**Protein content of whole wild-type Caenorhabditis elegans L1 larvae after UV-B irradiation (1 to 279 of 5030)**

Synchronized wild-type (N2) L1 larvae were fed briefly, exposed to 60 mJ/cm2 of UV-B and collected six hours later for whole-animal label-free proteomics. UV-B mainly creates cyclobutane pyrimidine dimers and other photolesions in DNA. These block transcription and replication and are removed by nucleotide excision repair. In the study's own assays, doses of this kind slow larval development.

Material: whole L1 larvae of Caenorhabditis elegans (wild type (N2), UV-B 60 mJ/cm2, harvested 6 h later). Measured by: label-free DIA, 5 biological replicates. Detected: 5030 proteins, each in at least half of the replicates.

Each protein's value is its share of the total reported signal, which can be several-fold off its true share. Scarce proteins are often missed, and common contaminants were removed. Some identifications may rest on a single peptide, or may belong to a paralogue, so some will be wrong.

1. act-3/act-2/act-4, Actin-3 [4.8%]
2. his-3, Histone H2A [2.7%]
3. lec-1, 32 kDa beta-galactoside-binding lectin [1.5%]
4. par-5/ftt-2, 14-3-3-like protein 1 [1.4%]
5. lev-11, Tropomyosin isoforms a/b/d/f [1.3%]
6. ndk-1, Nucleoside diphosphate kinase [0.86%]
7. ant-1.1, Adenine Nucleotide Translocator [0.83%]
8. mlc-3, Myosin, essential light chain [0.75%]
9. pat-10, Paralysed Arrest at Two-fold [0.64%]
10. tba-2, Tubulin alpha-2 chain [0.63%]
11. atp-4, ATP synthase subunit [0.62%]
12. mec-7/tbb-2, Tubulin beta-1 chain [0.62%]
13. rps-18, Ribosomal Protein, Small subunit [0.61%]
14. mup-2, Troponin T [0.59%]
15. rps-20, Ribosomal Protein, Small subunit [0.57%]
16. lec-2, 32 kDa GBP [0.57%]
17. lec-6, Galectin [0.56%]
18. myo-5, MYOsin heavy chain structural genes [0.56%]
19. spp-14, SaPosin-like Protein family [0.54%]
20. CELE_Y22D7AL.10, 10 kDa heat shock protein, mitochondrial [0.54%]
21. CELE_F44E5.4, Heat shock protein 70 [0.53%]
22. CELE_R09H10.5, EGF-like domain-containing protein [0.51%]
23. prdx-2, Peroxiredoxin prdx-2 [0.51%]
24. ifb-2, Intermediate filament protein ifb-2 [0.47%]
25. lec-3, Galectin [0.46%]
26. attf-2, AT hook Transcription Factor family [0.46%]
27. gdh-1, Glutamate dehydrogenase [0.45%]
28. CELE_Y69A2AR.18, F-ATPase gamma subunit [0.45%]
29. hsp-60, Chaperonin homolog Hsp-60, mitochondrial [0.44%]
30. nap-1, Nucleosome Assembly Protein [0.44%]
31. act-5, Actin [0.42%]
32. rps-10, Ribosomal Protein, Small subunit [0.4%]
33. rpl-34, Ribosomal Protein, Large subunit [0.39%]
34. hsp-4, Endoplasmic reticulum chaperone BiP homolog [0.39%]
35. C06A8.3, SXP/RAL-2 family protein Ani s 5-like cation-binding domain-containing protein [0.37%]
36. myo-3, Myosin-3 [0.36%]
37. ifc-2, Intermediate filament protein ifc-2 [0.35%]
38. tbb-2, Tubulin beta-2 chain [0.35%]
39. vha-8, V-type proton ATPase subunit E [0.34%]
40. eat-6, Sodium/potassium-transporting ATPase subunit alpha [0.32%]
41. rps-8, Small ribosomal subunit protein eS8 [0.31%]
42. atp-3, ATP synthase subunit [0.31%]
43. lbp-9, Fatty acid-binding protein homolog 9 [0.31%]
44. CELE_T26E3.7, ATPase F1/V1/A1 complex alpha/beta subunit nucleotide-binding domain-containing protein [0.3%]
45. hmg-1.1, HMG box domain-containing protein [0.3%]
46. glrx-21, Glutaredoxin domain-containing protein [0.3%]
47. tba-7, Tubulin alpha chain [0.3%]
48. clik-1, CaLponIn-liKe proteins [0.29%]
49. F01G4.6, Phosphate carrier protein, mitochondrial [0.29%]
50. pck-1, Phosphoenolypyruvate CarboxyKinase [0.29%]
51. atp-5, ATP synthase subunit [0.29%]
52. CELE_Y44A6D.2, Antitoxin [0.28%]
53. tbb-4/tbb-2, Tubulin beta-4 chain [0.27%]
54. inf-1, Eukaryotic initiation factor 4A [0.27%]
55. rpl-32, Ribosomal Protein, Large subunit [0.27%]
56. gst-5, Probable glutathione S-transferase 5 [0.27%]
57. iff-1, Eukaryotic translation initiation factor 5A-1 [0.26%]
58. cmd-1, Calmodulin [0.25%]
59. pdi-3, Protein disulfide-isomerase [0.25%]
60. CELE_Y37E3.8, Large ribosomal subunit protein uL15 [0.24%]
61. CELE_R07H5.8, Adenosine kinase [0.24%]
62. clec-63, C-type LECtin [0.24%]
63. rps-24, Ribosomal Protein, Small subunit [0.23%]
64. CELE_ZC247.1, 63 kDa sperm flagellar membrane protein [0.23%]
65. ftt-2, 14-3-3-like protein 2 [0.22%]
66. rpl-3, Large ribosomal subunit protein uL3 [0.22%]
67. ucr-1, Cytochrome b-c1 complex subunit 1, mitochondrial [0.22%]
68. alh-1, ALdehyde deHydrogenase [0.22%]
69. spp-5, SaPosin-like Protein family [0.22%]
70. rps-22, Ribosomal Protein, Small subunit [0.22%]
71. rpl-10a, Large ribosomal subunit protein uL1 [0.21%]
72. gpb-1, Guanine nucleotide-binding protein subunit beta-1 [0.21%]
73. fipr-21, FIP (Fungus-Induced Protein) Related [0.2%]
74. vig-1, VIG (Drosophila Vasa Intronic Gene) ortholog [0.2%]
75. CELE_W08E12.7, Peptidase M24 domain-containing protein [0.19%]
76. CELE_T24B8.3, Prothymosin alpha [0.19%]
77. rpl-30, Ribosomal Protein, Large subunit [0.19%]
78. acaa-2, ACetyl-CoA Acyltransferase 2 homolog [0.19%]
79. spp-10, SaPosin-like Protein family [0.19%]
80. his-2, Histone H3 [0.19%]
81. cpn-3, Calponin-homology (CH) domain-containing protein [0.19%]
82. ttr-17, TransThyretin-Related family domain [0.18%]
83. hrp-2, HnRNP A1 homolog [0.18%]
84. ifa-1, Intermediate filament protein ifa-1 [0.18%]
85. lec-5, Galectin [0.18%]
86. CELE_T03F1.11, EF-hand domain-containing protein [0.18%]
87. acer-1, ACEtyl-CoA Regulator [0.18%]
88. rps-30, 40S ribosomal protein S30 [0.18%]
89. vab-10, Spectrin beta chain [0.17%]
90. cey-1, C. Elegans Y-box [0.17%]
91. C44E4.4, Lupus La protein [0.17%]
92. cdc-48.2, Transitional endoplasmic reticulum ATPase homolog 2 [0.17%]
93. anc-1, Nuclear anchorage protein 1 [0.17%]
94. nex-1, Annexin [0.17%]
95. asb-2, ATP synthase F(0) complex subunit B2, mitochondrial [0.17%]
96. tkt-1, TransKeTolase homolog [0.17%]
97. gpa-4/gpa-16, Guanine nucleotide-binding protein alpha-4 subunit [0.17%]
98. C07D8.6, NADP-dependent oxidoreductase domain-containing protein [0.17%]
99. rps-11, Ribosomal Protein, Small subunit [0.17%]
100. rps-6, Small ribosomal subunit protein eS6 [0.16%]
101. sod-5, Superoxide dismutase [0.16%]
102. aqp-2, AQuaPorin or aquaglyceroporin related [0.16%]
103. ccg-1, Conserved Cysteine/Glycine domain protein [0.15%]
104. gdi-1, Rab GDP dissociation inhibitor [0.15%]
105. tufm-1, Elongation factor Tu homologue [0.15%]
106. pck-2, Phosphoenolypyruvate CarboxyKinase [0.15%]
107. npa-1, Nematode Polyprotein Allergen related [0.15%]
108. rpl-14, Ribosomal Protein, Large subunit [0.15%]
109. CELE_R04F11.2, ATP synthase F(0) complex subunit e, mitochondrial [0.14%]
110. nova-1, NOVA kh (KH) homology domain homolog [0.14%]
111. C15H9.9, Protein sleepless [0.14%]
112. cey-4, C. Elegans Y-box [0.14%]
113. isp-1, Cytochrome b-c1 complex subunit Rieske, mitochondrial [0.14%]
114. tnt-2, TropoNin T [0.14%]
115. CELE_F54D5.4, DUF19 domain-containing protein [0.14%]
116. hsp-3, Heat shock 70 kDa protein C [0.14%]
117. gfi-1, GEI-4 (Four) Interacting protein [0.14%]
118. fkb-2, Peptidylprolyl isomerase [0.14%]
119. mdh-1, Malate dehydrogenase, cytoplasmic [0.13%]
120. got-2.2, Aspartate aminotransferase [0.13%]
121. rla-2, Ribosomal protein, Large subunit, Acidic (P1) [0.13%]
122. pab-1, Polyadenylate-binding protein [0.13%]
123. uba-1, UBA (Human ubiquitin) related [0.13%]
124. CELE_T21H3.1, Fungal lipase-type domain-containing protein [0.13%]
125. unc-54, Myosin-4 [0.13%]
126. gtbp-1, Ras GTPase-activating protein-binding protein gtbp-1 [0.13%]
127. hpo-18, ATP synthase subunit epsilon, mitochondrial [0.13%]
128. C35B1.5, Thioredoxin domain-containing protein [0.13%]
129. npp-9, Nuclear Pore complex Protein [0.12%]
130. vgln-1, ViGiLN homolog [0.12%]
131. C42D4.1, SXP/RAL-2 family protein Ani s 5-like cation-binding domain-containing protein [0.12%]
132. trap-4, TRanslocon-Associated Protein [0.12%]
133. tsn-1, Tudor Staphylococcal Nuclease homolog [0.12%]
134. tba-1, Tubulin alpha chain [0.12%]
135. idh-1, Isocitrate dehydrogenase [0.12%]
136. CELE_T27E9.2, Cytochrome b-c1 complex subunit 6 [0.12%]
137. asb-1, ATP synthase F(0) complex subunit B1, mitochondrial [0.12%]
138. CELE_F29B9.11, Cytochrome c oxidase polypeptide VIIc [0.12%]
139. spc-1, SPeCtrin [0.12%]
140. nlp-24, Neuropeptide-Like Protein [0.11%]
141. hip-1, Hsp-70 Interacting Protein homolog [0.11%]
142. CELE_T23E7.2, Aggrecan core protein [0.11%]
143. mct-6, MonoCarboxylate Transporter family [0.11%]
144. CELE_Y71F9AL.9, CUE domain-containing protein [0.11%]
145. pes-9, Patterned Expression Site [0.11%]
146. CELE_Y57A10A.26, GST N-terminal domain-containing protein [0.11%]
147. plp-1, Transcriptional activator plp-1 [0.11%]
148. eps-8, EPS (Human endocytosis) related [0.11%]
149. CELE_Y53G8AR.6, SAP domain-containing protein [0.11%]
150. ldh-1, L-lactate dehydrogenase [0.11%]
151. fkb-6, Peptidylprolyl isomerase [0.1%]
152. CELE_F13C5.2, Bromo domain-containing protein [0.1%]
153. fkb-1, Peptidylprolyl isomerase [0.1%]
154. CELE_F52A8.1, Uncharacterized protein [0.1%]
155. ril-1, RNAi-Induced Longevity [0.1%]
156. CELE_E02D9.1, K Homology domain-containing protein [0.1%]
157. arf-1, ADP-ribosylation factor 1-like 2 [0.1%]
158. sca-1, Calcium-transporting ATPase [0.1%]
159. pbs-2, Proteasome subunit beta type [0.1%]
160. acdh-1, Acyl CoA DeHydrogenase [0.1%]
161. gsto-1, Glutathione transferase omega-1 [0.1%]
162. car-1, Protein LSM14 homolog car-1 [0.1%]
163. eif-3.j, Eukaryotic Initiation Factor [0.1%]
164. sup-26, SUPpressor [0.099%]
165. C49F8.3, Domain of unknown function DB domain-containing protein [0.099%]
166. CELE_F45H10.2, Cytochrome b-c1 complex subunit 8 [0.099%]
167. rab-10, Ras-related protein Rab-10 [0.099%]
168. C32D5.8, protein-disulfide reductase [0.099%]
169. lec-9, Galectin [0.098%]
170. nit-1, NITrilase [0.097%]
171. dct-18, DAF-16/FOXO Controlled, germline Tumor affecting [0.097%]
172. alh-8, Probable methylmalonate-semialdehyde/malonate-semialdehyde dehydrogenase [acylating], mitochondrial [0.096%]
173. CELE_W09C5.8, Cytochrome c oxidase subunit 4 [0.096%]
174. gpx-2, Glutathione peroxidase 2 [0.095%]
175. CELE_K02D7.1, Purine nucleoside phosphorylase [0.095%]
176. pbs-7, Proteasome subunit beta [0.095%]
177. gpdh-2, Glycerol-3-phosphate dehydrogenase [0.095%]
178. sgt-1, Small Glutamine-rich Tetratrico repeat protein [0.094%]
179. CELE_Y37E3.17, Dimethylglycine dehydrogenase, mitochondrial [0.092%]
180. vha-16, Vacuolar H ATPase [0.092%]
181. sqd-1, Homologous to Drosophila SQD (Squid) protein [0.092%]
182. mbf-1, MBF (Multiprotein bridging factor) transcriptional coactivator [0.092%]
183. pyk-1, Pyruvate kinase [0.092%]
184. frm-1, FERM domain (Protein4.1-ezrin-radixin-moesin) family [0.092%]
185. sdha-2, Succinate dehydrogenase [ubiquinone] flavoprotein subunit, mitochondrial [0.091%]
186. CELE_K08D12.3, CCHC-type domain-containing protein [0.091%]
187. CELE_T22F3.3, Alpha-1,4 glucan phosphorylase [0.091%]
188. hmg-11, HMG [0.09%]
189. pud-2.1, Protein Up-regulated in Daf-2(Gf) [0.09%]
190. ttr-18, TransThyretin-Related family domain [0.089%]
191. CELE_F49E2.5, Nucleolar protein 16 [0.088%]
192. fln-1, FiLamiN (Actin binding protein) homolog [0.088%]
193. hsp-17, Heat Shock Protein [0.087%]
194. aly-1, Ref/ALY RNA export adaptor family [0.087%]
195. tbb-1, Tubulin beta chain [0.086%]
196. unc-70, Spectrin beta chain [0.086%]
197. pccb-1, Propionyl Coenzyme A Carboxylase Beta subunit [0.086%]
198. gst-24, Glutathione S-Transferase [0.086%]
199. C32F10.8, alanine transaminase [0.086%]
200. chdp-1, Calponin homology domain-containing protein [0.086%]
201. pars-1, Prolyl Amino-acyl tRNA Synthetase [0.085%]
202. spe-5, V-type proton ATPase subunit B 2 [0.085%]
203. C24A3.2, Neuropeptide-like peptide 36 [0.085%]
204. acdh-12, Acyl CoA DeHydrogenase [0.085%]
205. C06G3.5, adenosine deaminase [0.084%]
206. sto-1/sto-4/mec-2, Stomatin-1 [0.084%]
207. acdh-10, Probable medium-chain specific acyl-CoA dehydrogenase 10, mitochondrial [0.083%]
208. erm-1, Moesin/ezrin/radixin homolog 1 [0.083%]
209. imb-3, IMportin Beta family [0.082%]
210. nol-5, NucleOLar protein [0.081%]
211. rnp-4, RNA-binding protein rnp-4 [0.081%]
212. CELE_F23C8.5, Electron transfer flavoprotein subunit beta [0.081%]
213. ogdh-1, OxoGlutarate DeHydrogenase [0.08%]
214. alh-6, ALdehyde deHydrogenase [0.08%]
215. gln-3, Glutamine synthetase [0.08%]
216. eif-1.a, Eukaryotic Initiation Factor [0.08%]
217. hsp-25, Heat Shock Protein [0.079%]
218. dhs-28, DeHydrogenases, Short chain [0.079%]
219. gas-1, Probable NADH dehydrogenase [ubiquinone] iron-sulfur protein 2, mitochondrial [0.079%]
220. csq-1, Calsequestrin [0.078%]
221. CELE_R04B5.11, Transposase [0.077%]
222. trap-1, TRanslocon-Associated Protein [0.077%]
223. ketn-1, Kettin homolog [0.077%]
224. elb-1, ELongin B [0.077%]
225. gars-1, Glycine--tRNA ligase [0.076%]
226. tars-1, Threonine--tRNA ligase, cytoplasmic [0.076%]
227. cct-7, Chaperonin Containing TCP-1 [0.076%]
228. CELE_K08E3.5, UTP--glucose-1-phosphate uridylyltransferase [0.076%]
229. glrx-10, Glutaredoxin-1 [0.075%]
230. C25A1.4, RRM domain-containing protein [0.074%]
231. clik-2, Calponin-like protein clik-2 [0.074%]
232. sec-61, Yeast SEC homolog [0.074%]
233. pbs-1, Proteasome subunit beta type [0.074%]
234. CELE_F59B1.2, Secreted protein [0.073%]
235. B0272.3, Probable 3-hydroxyacyl-CoA dehydrogenase B0272.3 [0.073%]
236. tald-1, Transaldolase [0.072%]
237. pdha-1, Pyruvate dehydrogenase E1 component subunit alpha [0.072%]
238. gpi-1, Glucose-6-phosphate isomerase [0.072%]
239. gei-15, GEX Interacting protein [0.071%]
240. rad-23, UV excision repair protein RAD23 [0.071%]
241. hpo-34, ZM domain-containing protein [0.071%]
242. CELE_Y71H2AM.5, Cytochrome oxidase c subunit VIb [0.071%]
243. ttr-6, TransThyretin-Related family domain [0.071%]
244. kars-1, Lysine--tRNA ligase [0.071%]
245. irg-5, Infection Response protein [0.071%]
246. CELE_Y39G8B.1, NADP-dependent oxidoreductase domain-containing protein [0.071%]
247. nep-17, NEPrilysin metallopeptidase family [0.071%]
248. gta-1, Probable 4-aminobutyrate aminotransferase, mitochondrial [0.07%]
249. ola-1, Obg-like ATPase 1 [0.07%]
250. CELE_R09B3.3, RRM domain-containing protein [0.07%]
251. epi-1, Laminin-like protein epi-1 [0.07%]
252. ech-1.1, Enoyl-CoA Hydratase [0.069%]
253. gsp-2/gsp-1, Serine/threonine-protein phosphatase PP1-beta [0.069%]
254. lea-1, Ce-LEA [0.068%]
255. nuo-5, NADH Ubiquinone Oxidoreductase [0.068%]
256. ttn-1, Titin homolog [0.068%]
257. CELE_H03A11.2, NLPC_P60 domain-containing protein [0.067%]
258. rab-1, RAB family [0.067%]
259. CELE_W05H9.1, Lysosome-Related Organelle protein [0.066%]
260. CELE_T19D12.4, VWFA domain-containing protein [0.066%]
261. grd-10, GRounDhog (Hedgehog-like family) [0.065%]
262. CELE_R13A5.10, CMP/dCMP-type deaminase domain-containing protein [0.065%]
263. gpc-2, G Protein, Gamma subunit [0.065%]
264. cytb-5.2, YTochrome B [0.065%]
265. cct-8, T-complex protein 1 subunit theta [0.064%]
266. CELE_Y54F10AM.5, NADH dehydrogenase [ubiquinone] 1 alpha subcomplex subunit 8 [0.064%]
267. guk-1, GUanylate Kinase [0.064%]
268. CELE_F56D3.1, Apple domain-containing protein [0.064%]
269. lam-1, LAMinin related. See also lmb [0.064%]
270. CELE_T24B8.5, ShKT domain-containing protein [0.063%]
271. vbh-1, Vasa-and Belle-like Helicase [0.063%]
272. fbp-1, Fructose-1,6-BiPhosphatase [0.063%]
273. CELE_T07C4.3, ANK_REP_REGION domain-containing protein [0.063%]
274. kin-19/kin-20, Casein kinase I isoform alpha [0.063%]
275. C02B10.4, RRM domain-containing protein [0.063%]
276. unc-22, Twitchin [0.063%]
277. msa-1, Microfilaria Surface-Associated protein [0.063%]
278. CELE_Y53G8AR.9, C3H1-type domain-containing protein [0.062%]
279. ajm-1, Apical junction molecule ajm-1 [0.062%]

Muscle proteins are prominent here. They include tropomyosin, troponin C (pat-10), troponin T (mup-2), the essential light chain mlc-3 and the myosin heavy chains myo-3 and myo-5. Alongside them sit actin, histone H2A, ribosomal proteins and a cluster of galectins. The mitochondrial chaperones hsp-60 and the 10 kDa HSP, together with cytosolic HSP70, are also among the most abundant proteins.